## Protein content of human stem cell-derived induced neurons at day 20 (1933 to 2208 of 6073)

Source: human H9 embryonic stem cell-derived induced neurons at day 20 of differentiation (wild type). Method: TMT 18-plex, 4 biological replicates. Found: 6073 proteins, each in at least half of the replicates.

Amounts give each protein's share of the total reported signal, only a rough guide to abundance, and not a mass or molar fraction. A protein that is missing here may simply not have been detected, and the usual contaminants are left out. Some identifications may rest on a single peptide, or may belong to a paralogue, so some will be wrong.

  MAPK3 (Mitogen-activated protein kinase 3)  120 ppm
  ABL2 (Tyrosine-protein kinase ABL2)  120 ppm
  VIPAS39 (Spermatogenesis-defective protein 39 homolog)  120 ppm
  U2AF1 (Splicing factor U2AF 35 kDa subunit)  120 ppm
  EHD4 (EH domain-containing protein 4)  120 ppm
  MTOR (Serine/threonine-protein kinase mTOR)  120 ppm
  SKIC2 (Superkiller complex protein 2)  120 ppm
  RCC2 (Protein RCC2)  120 ppm
  RELCH (RAB11-binding protein RELCH)  120 ppm
  MRPS9 (Small ribosomal subunit protein uS9m)  120 ppm
  ATL2 (Atlastin-2)  120 ppm
  DFFA (DNA fragmentation factor subunit alpha)  120 ppm
  ZNF462 (Zinc finger protein 462)  120 ppm
  UBE2K (Ubiquitin-conjugating enzyme E2 K)  120 ppm
  SSR1 (Translocon-associated protein subunit alpha)  120 ppm
  PDHB (Pyruvate dehydrogenase E1 component subunit beta, mitochondrial)  120 ppm
  PPP1R11 (E3 ubiquitin-protein ligase PPP1R11)  120 ppm
  SEC11C (Signal peptidase complex catalytic subunit SEC11C)  120 ppm
  LMAN2 (Vesicular integral-membrane protein VIP36)  120 ppm
  BRAF (Serine/threonine-protein kinase B-raf)  120 ppm
  ILVBL (2-hydroxyacyl-CoA lyase 2)  120 ppm
  UQCC2 (Ubiquinol-cytochrome c reductase complex assembly factor 2)  120 ppm
  ETF1 (Eukaryotic peptide chain release factor subunit 1)  120 ppm
  GNAI1 (Guanine nucleotide-binding protein G(i) subunit alpha-1)  120 ppm
  TAOK2 (Serine/threonine-protein kinase TAO2)  120 ppm
  AGPS (Alkyldihydroxyacetonephosphate synthase, peroxisomal)  120 ppm
  IDE (Insulin-degrading enzyme)  120 ppm
  FNTA (Protein farnesyltransferase/geranylgeranyltransferase type-1 subunit alpha)  120 ppm
  ERBIN (Erbin)  120 ppm
  MYL6B (Myosin light chain 6B)  120 ppm
  PREPL (Prolyl endopeptidase-like)  120 ppm
  RTCA (RNA 3'-terminal phosphate cyclase)  120 ppm
  SUN2 (SUN domain-containing protein 2)  120 ppm
  TMX3 (Protein disulfide-isomerase TMX3)  120 ppm
  ARHGAP28 (Rho GTPase-activating protein 28)  120 ppm
  DIP2A (Disco-interacting protein 2 homolog A)  120 ppm
  RAB21 (Ras-related protein Rab-21)  120 ppm
  DRG2 (Developmentally-regulated GTP-binding protein 2)  120 ppm
  PHIP (PH-interacting protein)  120 ppm
  PAFAH1B2 (Platelet-activating factor acetylhydrolase IB subunit alpha2)  120 ppm
  ATG3 (Ubiquitin-like-conjugating enzyme ATG3)  120 ppm
  DYNC1LI2 (Cytoplasmic dynein 1 light intermediate chain 2)  120 ppm
  ZMYND8 (MYND-type zinc finger-containing chromatin reader ZMYND8)  120 ppm
  SMARCAD1 (SWI/SNF-related matrix-associated actin-dependent regulator of chromatin subfamily A containing DEAD/H box 1)  120 ppm
  TBCEL (Tubulin-specific chaperone cofactor E-like protein)  120 ppm
  CISD1 (CDGSH iron-sulfur domain-containing protein 1)  120 ppm
  S100A11 (Protein S100-A11)  120 ppm
  IPO5 (Importin-5)  120 ppm
  DNMT1 (DNA (cytosine-5)-methyltransferase 1)  120 ppm
  RBP1 (Retinol-binding protein 1)  120 ppm
  PPP2R2A (Serine/threonine-protein phosphatase 2A 55 kDa regulatory subunit B alpha isoform)  120 ppm
  NAXD (ATP-dependent (S)-NAD(P)H-hydrate dehydratase)  120 ppm
  CAPZA1 (F-actin-capping protein subunit alpha-1)  120 ppm
  RHEB (GTP-binding protein Rheb)  120 ppm
  PSME3IP1 (PSME3-interacting protein)  120 ppm
  MME (Neprilysin)  120 ppm
  TATDN1 (Deoxyribonuclease TATDN1)  120 ppm
  PSD3 (PH and SEC7 domain-containing protein 3)  120 ppm
  PGM2 (Phosphopentomutase)  120 ppm
  SNX6 (Sorting nexin-6)  120 ppm
  CORO2A (Coronin-2A)  120 ppm
  BRD2 (Bromodomain-containing protein 2)  120 ppm
  THOP1 (Thimet oligopeptidase)  120 ppm
  CTNNBL1 (Beta-catenin-like protein 1)  120 ppm
  RMDN3 (Regulator of microtubule dynamics protein 3)  120 ppm
  CPVL (Probable serine carboxypeptidase CPVL)  120 ppm
  LRRC59 (Leucine-rich repeat-containing protein 59)  120 ppm
  MVD (Diphosphomevalonate decarboxylase)  120 ppm
  PTPA (Serine/threonine-protein phosphatase 2A activator)  120 ppm
  NAGK (N-acetyl-D-glucosamine kinase)  120 ppm
  CISD2 (CDGSH iron-sulfur domain-containing protein 2)  120 ppm
  COPG1 (Coatomer subunit gamma-1)  120 ppm
  CSNK2B (Casein kinase II subunit beta)  120 ppm
  HEATR6 (HEAT repeat-containing protein 6)  120 ppm
  TRMT1L (tRNA (guanine(27)-N(2))-dimethyltransferase)  120 ppm
  MARK3 (MAP/microtubule affinity-regulating kinase 3)  120 ppm
  VPS13A (Intermembrane lipid transfer protein VPS13A)  120 ppm
  NUDT16L1 (Tudor-interacting repair regulator protein)  120 ppm
  PTPN12 (Tyrosine-protein phosphatase non-receptor type 12)  120 ppm
  RALB (Ras-related protein Ral-B)  120 ppm
  FN3K (Fructosamine-3-kinase)  120 ppm
  PODXL2 (Podocalyxin-like protein 2)  120 ppm
  SHTN1 (Shootin-1)  120 ppm
  MSI1 (RNA-binding protein Musashi homolog 1)  110 ppm
  SNRPD1 (Small nuclear ribonucleoprotein Sm D1)  110 ppm
  MOGS (Mannosyl-oligosaccharide glucosidase)  110 ppm
  C17orf75 (Protein Njmu-R1)  110 ppm
  RPL26 (Large ribosomal subunit protein uL24)  110 ppm
  HABP4 (Intracellular hyaluronan-binding protein 4)  110 ppm
  GAA (Lysosomal alpha-glucosidase)  110 ppm
  RAB39B (Ras-related protein Rab-39B)  110 ppm
  PEA15 (Astrocytic phosphoprotein PEA-15)  110 ppm
  VPS53 (Vacuolar protein sorting-associated protein 53 homolog)  110 ppm
  DDT (D-dopachrome decarboxylase)  110 ppm
  INTS7 (Integrator complex subunit 7)  110 ppm
  VPS13C (Intermembrane lipid transfer protein VPS13C)  110 ppm
  SAMM50 (Sorting and assembly machinery component 50 homolog)  110 ppm
  EVL (Ena/VASP-like protein)  110 ppm
  PPM1L (Protein phosphatase 1L)  110 ppm
  TPMT (Thiopurine S-methyltransferase)  110 ppm
  CSTF3 (Cleavage stimulation factor subunit 3)  110 ppm
  PRRC2B (Protein PRRC2B)  110 ppm
  NDUFA10 (NADH dehydrogenase [ubiquinone] 1 alpha subcomplex subunit 10, mitochondrial)  110 ppm
  GDPD1 (Lysophospholipase D GDPD1)  110 ppm
  FTO (Alpha-ketoglutarate-dependent dioxygenase FTO)  110 ppm
  STK39 (STE20/SPS1-related proline-alanine-rich protein kinase)  110 ppm
  BLTP3A (Bridge-like lipid transfer protein family member 3A)  110 ppm
  ACTL6A (Actin-like protein 6A)  110 ppm
  NCLN (BOS complex subunit NCLN)  110 ppm
  AIDA (Axin interactor, dorsalization-associated protein)  110 ppm
  NT5C3A (Cytosolic 5'-nucleotidase 3A)  110 ppm
  TOMM5 (Mitochondrial import receptor subunit TOM5 homolog)  110 ppm
  AKAP1 (A-kinase anchor protein 1, mitochondrial)  110 ppm
  DNAJB1 (DnaJ homolog subfamily B member 1)  110 ppm
  VEZT (Vezatin)  110 ppm
  USP24 (Ubiquitin carboxyl-terminal hydrolase 24)  110 ppm
  BAX (Apoptosis regulator BAX)  110 ppm
  TMEM33 (Transmembrane protein 33)  110 ppm
  WDR18 (WD repeat-containing protein 18)  110 ppm
  RPS21 (Small ribosomal subunit protein eS21)  110 ppm
  MAP2K4 (Dual specificity mitogen-activated protein kinase kinase 4)  110 ppm
  NEMF (Ribosome quality control complex subunit NEMF)  110 ppm
  CAD (Multifunctional protein CAD)  110 ppm
  CDC73 (Parafibromin)  110 ppm
  ARSA (Arylsulfatase A)  110 ppm
  FARP2 (FERM, ARHGEF and pleckstrin domain-containing protein 2)  110 ppm
  TBC1D10B (TBC1 domain family member 10B)  110 ppm
  PCNP (PEST proteolytic signal-containing nuclear protein)  110 ppm
  TNPO2 (Transportin-2)  110 ppm
  COQ8A (Atypical kinase COQ8A, mitochondrial)  110 ppm
  C1QBP (Complement component 1 Q subcomponent-binding protein, mitochondrial)  110 ppm
  CLGN (Calmegin)  110 ppm
  GTPBP4 (GTP-binding protein 4)  110 ppm
  PSMB5 (Proteasome subunit beta type-5)  110 ppm
  COPS3 (COP9 signalosome complex subunit 3)  110 ppm
  PLS3 (Plastin-3)  110 ppm
  APEX1 (DNA repair nuclease/redox regulator APEX1)  110 ppm
  TRIM71 (E3 ubiquitin-protein ligase TRIM71)  110 ppm
  NUP50 (Nuclear pore complex protein Nup50)  110 ppm
  STUB1 (E3 ubiquitin-protein ligase CHIP)  110 ppm
  RAB1B (Ras-related protein Rab-1B)  110 ppm
  KHDRBS3 (KH domain-containing, RNA-binding, signal transduction-associated protein 3)  110 ppm
  TCF20 (Transcription factor 20)  110 ppm
  LGALS3BP (Galectin-3-binding protein)  110 ppm
  JPT2 (Jupiter microtubule associated homolog 2)  110 ppm
  LTN1 (E3 ubiquitin-protein ligase listerin)  110 ppm
  SYT7 (Synaptotagmin-7)  110 ppm
  AP3B1 (AP-3 complex subunit beta-1)  110 ppm
  NXF1 (Nuclear RNA export factor 1)  110 ppm
  DYNLL2 (Dynein light chain 2, cytoplasmic)  110 ppm
  SYT4 (Synaptotagmin-4)  110 ppm
  MCU (Calcium uniporter protein, mitochondrial)  110 ppm
  PUM2 (Pumilio homolog 2)  110 ppm
  ROR1 (Inactive tyrosine-protein kinase transmembrane receptor ROR1)  110 ppm
  NARS2 (Asparaginyl-tRNA synthetase)  110 ppm
  NIPBL (Nipped-B-like protein)  110 ppm
  ISOC2 (Isochorismatase domain-containing protein 2)  110 ppm
  PDXP (Chronophin)  110 ppm
  GSR (Glutathione reductase, mitochondrial)  110 ppm
  RSF1 (Remodeling and spacing factor 1)  110 ppm
  RAB33A (Ras-related protein Rab-33A)  110 ppm
  MPHOSPH10 (U3 small nucleolar ribonucleoprotein protein MPP10)  110 ppm
  SMYD3 (Histone-lysine N-methyltransferase SMYD3)  110 ppm
  PTPRO (Receptor-type tyrosine-protein phosphatase O)  110 ppm
  DENR (Density-regulated protein)  110 ppm
  CPPED1 (Serine/threonine-protein phosphatase CPPED1)  110 ppm
  VWA8 (von Willebrand factor A domain-containing protein 8)  110 ppm
  ASCC2 (Activating signal cointegrator 1 complex subunit 2)  110 ppm
  ATM (Serine-protein kinase ATM)  110 ppm
  NAXE (NAD(P)H-hydrate epimerase)  110 ppm
  MTCH1 (Mitochondrial carrier homolog 1)  110 ppm
  UBXN1 (UBX domain-containing protein 1)  110 ppm
  DPYSL3 (Dihydropyrimidinase-related protein 3)  110 ppm
  VPS26B (Vacuolar protein sorting-associated protein 26B)  110 ppm
  ACAD8 (Isobutyryl-CoA dehydrogenase, mitochondrial)  110 ppm
  SMAP2 (Stromal membrane-associated protein 2)  110 ppm
  FBLL1 (RNA 2'-O-methyltransferase FBLL1)  110 ppm
  SPARC (SPARC)  110 ppm
  RPL17 (Large ribosomal subunit protein uL22)  110 ppm
  NUDT5 (ADP-sugar pyrophosphatase)  110 ppm
  GTF3C3 (General transcription factor 3C polypeptide 3)  110 ppm
  ANKRD50 (Ankyrin repeat domain-containing protein 50)  110 ppm
  CCZ1 (Vacuolar fusion protein CCZ1 homolog)  110 ppm
  MED1 (Mediator of RNA polymerase II transcription subunit 1)  110 ppm
  GSTK1 (Glutathione S-transferase kappa 1)  110 ppm
  GNA11 (Guanine nucleotide-binding protein subunit alpha-11)  110 ppm
  PALM2AKAP2 (PALM2-AKAP2 fusion protein)  110 ppm
  SESTD1 (SEC14 domain and spectrin repeat-containing protein 1)  110 ppm
  ATP6V1D (V-type proton ATPase subunit D)  110 ppm
  EHD1 (EH domain-containing protein 1)  110 ppm
  PDCD11 (Protein RRP5 homolog)  110 ppm
  PPP2R5B (Serine/threonine-protein phosphatase 2A 56 kDa regulatory subunit beta isoform)  110 ppm
  ACSF2 (Medium-chain acyl-CoA ligase ACSF2, mitochondrial)  110 ppm
  TBC1D17 (TBC1 domain family member 17)  110 ppm
  GRM2 (Metabotropic glutamate receptor 2)  110 ppm
  TRAK1 (Trafficking kinesin-binding protein 1)  110 ppm
  USP10 (Ubiquitin carboxyl-terminal hydrolase 10)  110 ppm
  CNNM4 (Metal transporter CNNM4)  110 ppm
  PCYOX1L (Prenylcysteine oxidase 1-like)  110 ppm
  MRPL24 (Large ribosomal subunit protein uL24m)  110 ppm
  FIP1L1 (Pre-mRNA 3'-end-processing factor FIP1)  110 ppm
  MORC2 (ATPase MORC2)  110 ppm
  DNMT3A (DNA (cytosine-5)-methyltransferase 3A)  110 ppm
  FAM169A (Soluble lamin-associated protein of 75 kDa)  110 ppm
  PPP1R18 (Phostensin)  110 ppm
  NUP98 (Nuclear pore complex protein Nup98-Nup96)  110 ppm
  GOPC (Golgi-associated PDZ and coiled-coil motif-containing protein)  110 ppm
  CHMP1B (Charged multivesicular body protein 1b)  110 ppm
  LAMTOR2 (Ragulator complex protein LAMTOR2)  110 ppm
  CHN1 (N-chimaerin)  110 ppm
  TAOK1 (Serine/threonine-protein kinase TAO1)  100 ppm
  CHCHD6 (MICOS complex subunit MIC25)  100 ppm
  VPS33A (Vacuolar protein sorting-associated protein 33A)  100 ppm
  MYL12B (Myosin regulatory light chain 12B)  100 ppm
  SLC27A4 (Long-chain fatty acid transport protein 4)  100 ppm
  MRPS23 (Small ribosomal subunit protein mS23)  100 ppm
  PPP1CB (Serine/threonine-protein phosphatase PP1-beta catalytic subunit)  100 ppm
  EPS15 (Epidermal growth factor receptor substrate 15)  100 ppm
  SNX3 (Sorting nexin-3)  100 ppm
  PPFIA1 (Liprin-alpha-1)  100 ppm
  MRPS25 (Small ribosomal subunit protein mS25)  100 ppm
  ZZEF1 (Zinc finger ZZ-type and EF-hand domain-containing protein 1)  100 ppm
  RHOB (Rho-related GTP-binding protein RhoB)  100 ppm
  CPSF6 (Cleavage and polyadenylation specificity factor subunit 6)  100 ppm
  GIGYF2 (GRB10-interacting GYF protein 2)  100 ppm
  ASL (Argininosuccinate lyase)  100 ppm
  CCDC50 (Coiled-coil domain-containing protein 50)  100 ppm
  MMS19 (MMS19 nucleotide excision repair protein homolog)  100 ppm
  ZFAND1 (AN1-type zinc finger protein 1)  100 ppm
  EXOC1 (Exocyst complex component 1)  100 ppm
  DUSP12 (Dual specificity protein phosphatase 12)  100 ppm
  AP3M1 (AP-3 complex subunit mu-1)  100 ppm
  MRPL19 (Large ribosomal subunit protein bL19m)  100 ppm
  ADPRS (ADP-ribosylhydrolase ARH3)  100 ppm
  YME1L1 (ATP-dependent zinc metalloprotease YME1L1)  100 ppm
  GSTO1 (Glutathione S-transferase omega-1)  100 ppm
  COPS6 (COP9 signalosome complex subunit 6)  100 ppm
  LSS (Lanosterol synthase)  100 ppm
  METTL14 (N(6)-adenosine-methyltransferase non-catalytic subunit METTL14)  100 ppm
  TOX4 (TOX high mobility group box family member 4)  100 ppm
  LRSAM1 (E3 ubiquitin-protein ligase LRSAM1)  100 ppm
  PTCD3 (Small ribosomal subunit protein mS39)  100 ppm
  YBX1 (Y-box-binding protein 1)  100 ppm
  PPP4R3B (Serine/threonine-protein phosphatase 4 regulatory subunit 3B)  100 ppm
  ADAP1 (Arf-GAP with dual PH domain-containing protein 1)  100 ppm
  SMCHD1 (Structural maintenance of chromosomes flexible hinge domain-containing protein 1)  100 ppm
  MAPKAPK2 (MAP kinase-activated protein kinase 2)  100 ppm
  GAR1 (H/ACA ribonucleoprotein complex subunit 1)  100 ppm
  NECTIN3 (Nectin-3)  100 ppm
  MRTO4 (mRNA turnover protein 4 homolog)  100 ppm
  RAB35 (Ras-related protein Rab-35)  100 ppm
  PDCL3 (Phosducin-like protein 3)  100 ppm
  UBXN7 (UBX domain-containing protein 7)  100 ppm
  DNAJC11 (DnaJ homolog subfamily C member 11)  100 ppm
  CDC42 (Cell division control protein 42 homolog)  100 ppm
  ARHGEF11 (Rho guanine nucleotide exchange factor 11)  100 ppm
  CDC16 (Cell division cycle protein 16 homolog)  100 ppm
  UBR5 (E3 ubiquitin-protein ligase UBR5)  100 ppm
  UBE2M (NEDD8-conjugating enzyme Ubc12)  100 ppm
  PTPRS (Receptor-type tyrosine-protein phosphatase S)  100 ppm
  DNAJC7 (DnaJ homolog subfamily C member 7)  100 ppm
  TBC1D24 (TBC1 domain family member 24)  100 ppm
  VPS16 (Vacuolar protein sorting-associated protein 16 homolog)  100 ppm
  PDXK (Pyridoxal kinase)  100 ppm
  NUDCD1 (NudC domain-containing protein 1)  100 ppm
  SNAP25 (Synaptosomal-associated protein 25)  100 ppm
  DNAJB11 (DnaJ homolog subfamily B member 11)  100 ppm
  LUC7L (Putative RNA-binding protein Luc7-like 1)  100 ppm
  SARNP (SAP domain-containing ribonucleoprotein)  100 ppm
  RPL14 (Large ribosomal subunit protein eL14)  100 ppm
  CAMK2D (Calcium/calmodulin-dependent protein kinase type II subunit delta)  100 ppm
  TOMM40 (Mitochondrial import receptor subunit TOM40 homolog)  100 ppm
  UBA5 (Ubiquitin-like modifier-activating enzyme 5)  100 ppm
  LSM7 (U6 snRNA-associated Sm-like protein LSm7)  100 ppm
  PI4K2A (Phosphatidylinositol 4-kinase type 2-alpha)  100 ppm
  PPIL4 (Peptidyl-prolyl cis-trans isomerase-like 4)  100 ppm